MAT2A – S-adenosylmethionine synthase isoform type-2 in Macaca fascicularis

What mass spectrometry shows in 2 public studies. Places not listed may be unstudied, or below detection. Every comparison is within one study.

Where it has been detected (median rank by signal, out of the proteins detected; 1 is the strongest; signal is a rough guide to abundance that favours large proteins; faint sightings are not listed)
spinal cord | rank 820 of 5200 (1 study)
cerebral cortex | rank 1100 of 5300 (1 study)

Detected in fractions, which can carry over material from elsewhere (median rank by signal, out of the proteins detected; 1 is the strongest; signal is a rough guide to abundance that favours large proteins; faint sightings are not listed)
cerebral cortex, synaptosomes | rank 820 of 7900 (1 study)